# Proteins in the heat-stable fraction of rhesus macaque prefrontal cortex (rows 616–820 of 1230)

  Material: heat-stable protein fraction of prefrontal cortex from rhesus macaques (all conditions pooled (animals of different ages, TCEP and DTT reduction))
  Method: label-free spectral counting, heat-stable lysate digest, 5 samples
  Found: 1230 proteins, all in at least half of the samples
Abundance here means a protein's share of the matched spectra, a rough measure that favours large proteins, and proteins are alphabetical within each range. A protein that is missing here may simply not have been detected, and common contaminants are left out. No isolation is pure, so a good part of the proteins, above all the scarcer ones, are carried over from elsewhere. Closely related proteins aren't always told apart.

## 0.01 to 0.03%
Symbol	Description
A0A5F8AIM9	Acyl-CoA-binding protein
A1BG	Alpha-1-B glycoprotein
AFDN	Afadin
AGRN	Agrin
AIF1	Allograft inflammatory factor 1
ANKRD34A	Ankyrin repeat domain 34A
APOA2	Apolipoprotein A-II
APOH	Beta-2-glycoprotein 1
ARFGAP1	ADP-ribosylation factor GTPase-activating protein 1
ARHGEF2	Rho guanine nucleotide exchange factor 2
ARK2N	Arkadia (RNF111) N-terminal like PKA signaling regulator 2N
ARPC5L	Actin-related protein 2/3 complex subunit 5
ATP1B2	Sodium/potassium-transporting ATPase subunit beta
ATP6V1F	V-type proton ATPase subunit F
BAG6	Large proline-rich protein BAG6
BCLAF1	BCL2 associated transcription factor 1
BOD1L1	Biorientation of chromosomes in cell division 1 like 1
BSDC1	BSD domain containing 1
BSG	Basigin
BTK	Mitochondrial import inner membrane translocase subunit
C19orf25	CS025 protein
C21orf33	ES1 protein homolog, mitochondrial isoform Ia
CADM1	Cell adhesion molecule 1
CAMK2D	calcium/calmodulin-dependent protein kinase
CAPS	Calcyphosin
CCDC28A	Coiled-coil domain containing 28A
CCDC9	Coiled-coil domain containing 9
CD2BP2	CD2 antigen cytoplasmic tail-binding protein 2
CDC37	Hsp90 co-chaperone Cdc37
CFDP1	Craniofacial development protein 1
CLINT1	Clathrin interactor 1
CMC1	COX assembly mitochondrial protein
CNN1	Calponin
CNP	2',3'-cyclic-nucleotide 3'-phosphodiesterase
COL4A2	Collagen type IV alpha 2 chain
COX19	Cytochrome c oxidase assembly protein COX19
CRMP1	Dihydropyrimidinase-related protein 1
CSRP1	Cysteine and glycine-rich protein 1
CYB5A	Cytochrome b5
CZIB	CXXC motif containing zinc binding protein
DBNDD1	Dysbindin domain-containing protein 1
DCTN1	Dynactin subunit 1
DDT	D-dopachrome decarboxylase
DNASE2	Deoxyribonuclease-2-alpha
DPY30	Protein dpy-30 homolog
DYNC1LI2	Dynein light intermediate chain
EGK_00215	DNA fragmentation factor subunit alpha
EGK_00644	DUF2452 domain-containing protein
EGK_01361	Double-stranded RNA-specific adenosine deaminase
EGK_02574	Syntaphilin
EGK_02768	Bcl-2-like protein 13
EGK_05871	U5 small nuclear ribonucleoprotein TSSC4
EGK_07096	Elongin-B
EGK_09080	Thioredoxin domain-containing protein 12
EGK_11459	Neuronal membrane glycoprotein M6-b
EGK_11809	Histidine-rich glycoprotein
EGK_14788	Protein CutA
EGK_14800	High mobility group protein HMG-I/HMG-Y
EGK_15367	SOGA coiled-coil domain-containing protein
EGK_15543	GrpE protein homolog
EGK_15676	LIM zinc-binding domain-containing protein
EGK_16033	Ankyrin-2
EGK_16854	Non-selective voltage-gated ion channel VDAC1
EGK_17705	Reticulocalbin-2
EGK_17808	Aggrecan core protein
EGK_18863	Transforming acidic coiled-coil-containing protein C-terminal domain-containing protein
EGK_20226	CD99 antigen
EGK_20286	Pirin
EGK_20409	60S ribosomal protein L29
EGK_20534	Pre-rRNA-processing protein TSR2 homolog
EGK_20830	Serine/threonine-protein kinase PAK 3
EGK_21094	Host cell factor 1
EIF3G	Eukaryotic translation initiation factor 3 subunit G
EIF4G3	Eukaryotic translation initiation factor 4 gamma 3
F6WX57	Zinc finger protein ZPR1
FAM219A	Family with sequence similarity 219 member A
FKBP2	peptidylprolyl isomerase
FSCN1	Fascin
GLCCI1	Glucocorticoid induced 1
GLUD1	Glutamate dehydrogenase 1, mitochondrial
GOT2	Aspartate aminotransferase
GUK1	Guanylate kinase
HGS	Hepatocyte growth factor-regulated tyrosine kinase substrate
HINT3	Adenosine 5'-monophosphoramidase HINT3
HNRNPH1	Heteroous nuclear ribonucleoprotein H1
HNRNPH3	Heterogeneous nuclear ribonucleoprotein H3 isoform a
HNRNPM	Heterogeneous nuclear ribonucleoprotein M
HSBP1	Heat shock factor-binding protein 1
I0FKM4	Adrenal ferredoxin
IKBKG	NF-kappa-B essential modulator
KHDRBS3	KH RNA binding domain containing, signal transduction associated 3
KIAA1462	Junctional cadherin 5 associated
LAP3	Cytosol aminopeptidase
LOC718926	PrdX deacylase domain-containing protein 1
LY6H	Lymphocyte antigen 6H
MACF1	Microtubule actin crosslinking factor 1
MAP1A	Microtubule associated protein 1A
MAPK1	Mitogen-activated protein kinase
MEA1	Male-enhanced antigen 1
MRPL50	Large ribosomal subunit protein mL50
MTFR1L	Mitochondrial fission regulator
NAP1L4	Nucleosome assembly protein 1 like 4
NDUFA12	NADH dehydrogenase [ubiquinone] 1 alpha subcomplex subunit 12
NDUFB11	NADH dehydrogenase [ubiquinone] 1 beta subcomplex subunit 11, mitochondrial
NDUFS1	NADH-ubiquinone oxidoreductase 75 kDa subunit, mitochondrial
NNT	NAD(P) transhydrogenase, mitochondrial
NUP50	Nuclear pore complex protein Nup50
PABPN1	Polyadenylate-binding protein 2
PAK2	non-specific serine/threonine protein kinase
PENK	Proenkephalin-A
PFN2	Profilin
PIN4	Peptidyl-prolyl cis-trans isomerase
PPA1	Inorganic pyrophosphatase
PPP1R14C	Protein phosphatase 1 regulatory subunit 14
PRCC	Proline rich mitotic checkpoint control factor
PRKAR2B	Protein kinase cAMP-dependent type II regulatory subunit beta
PRRT1	Proline rich transmembrane protein 1
PSME3IP1	NEFA-interacting nuclear protein NIP30
RAB11FIP5	Rab11 family-interacting protein 5
REPS1	RalBP1-associated Eps domain-containing protein 1 isoform a
RGCC	Regulator of cell cycle
SAMD14	Sterile alpha motif domain containing 14
SCG5	Neuroendocrine protein 7B2
SHANK1	SH3 and multiple ankyrin repeat domains protein 1
SLC9A1	Sodium/hydrogen exchanger
SNAP29	Synaptosome associated protein 29
SNW1	SNW domain-containing protein 1
SPP1	Osteopontin isoform a
SRGAP3	SLIT-ROBO Rho GTPase activating protein 3
SRSF10	Serine/arginine-rich splicing factor 10
SSBP1	Single-stranded DNA-binding protein, mitochondrial
STAU1	Double-stranded RNA-binding protein Staufen homolog 1
STMN3	Stathmin
SYAP1	Synapse-associated protein 1
SYMPK	Symplekin
SYNM	Synemin isoform A
TANC2	Tetratricopeptide repeat, ankyrin repeat and coiled-coil containing 2
TBC1D10B	Septin-1
THTPA	Thiamine-triphosphatase
TJP1	Zona occludens protein 1
TLN2	Talin 2
TOM1	Target of myb1 membrane trafficking protein
TPM1	Tropomyosin 1
TRIR	Telomerase RNA component interacting RNase
TUBB	Tubulin beta chain
TXNDC17	Thioredoxin domain-containing protein 17
UBAP2	Ubiquitin associated protein 2
UBE2D1	E2 ubiquitin-conjugating enzyme
UBE2N	E2 ubiquitin-conjugating enzyme
UBL4A	Ubiquitin-like protein 4A
WNK1	non-specific serine/threonine protein kinase
WNK2	non-specific serine/threonine protein kinase
ZC3H15	Zinc finger CCCH domain-containing protein 15
ZC3H4	Zinc finger CCCH domain-containing protein 4
ZFAND2B	AN1-type zinc finger protein 2B
ZFYVE19	Abscission/NoCut checkpoint regulator
ZSCAN18	Zinc finger and SCAN domain containing 18

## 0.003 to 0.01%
Gene	Name
ANXA5	Annexin
APBB1	Amyloid beta protein binding family B member 1
ARGLU1	Arginine and glutamate rich 1
AVEN	Apoptosis and caspase activation inhibitor
C13H2orf49	Ashwin
CDKL5	Cyclin-dependent kinase-like 5
DCLK1	Serine/threonine-protein kinase DCLK1
DIP2B	Disco interacting B
DNAJB1	DnaJ heat shock protein family (Hsp40) member B1
EGK_01332	Protein S100
EGK_04526	PDZ GRASP-type domain-containing protein
EGK_12535	Myosin heavy chain 11
EGK_14114	Coiled-coil domain containing 136
EGK_20887	Lysosome-associated membrane glycoprotein 2
FAM117B	Family with sequence similarity 117 member B
FLNA	Filamin A
FLOT1	Flotillin-1
GON7	GON7 subunit of KEOPS complex
GRINL1A	DNA-directed RNA polymerase II subunit GRINL1A
H1-10	H1.10 linker histone
HMGN3	High mobility group nucleosome-binding domain-containing protein 3
HMGN4	High mobility group nucleosomal binding domain 4
HNRNPC	Heterogeneous nuclear ribonucleoproteins C1/C2 isoform a
IDH3A	Isocitrate dehydrogenase
LOC106992427	RNA-binding protein 14
MAP7	Microtubule associated protein 7
MARCKSL1	MARCKS-related protein
MESD	LRP chaperone MESD
MFAP1	Microfibril associated protein 1
MTCP1NB	Cx9C motif-containing protein 4
MTURN	Maturin
NDUFA5	NADH dehydrogenase [ubiquinone] 1 alpha subcomplex subunit 5
NYAP2	Neuronal tyrosine-phosphorylated phosphoinositide-3-kinase adaptor 2
OLFM1	Olfactomedin 1
PKIG	cAMP-dependent protein kinase inhibitor
PLCB1	1-phosphatidylinositol 4,5-bisphosphate phosphodiesterase
PPP1R12B	Protein phosphatase 1 regulatory subunit
PPP1R17	Protein phosphatase 1 regulatory subunit 17
RCSD1	RCSD domain containing 1
RPH3A	Rabphilin-3A
SERPINA1	Alpha-1-antitrypsin
SRSF11	Serine/arginine-rich splicing factor 11 isoform 1
SRSF9	Serine/arginine-rich splicing factor 9
SVIP	Small VCP interacting protein
WASL	Actin nucleation-promoting factor WASL
WIPF1	WAS/WASL-interacting protein family member 1
ZNF706	Zinc finger protein 706
ZNRD2	Sjoegren syndrome/scleroderma autoantigen 1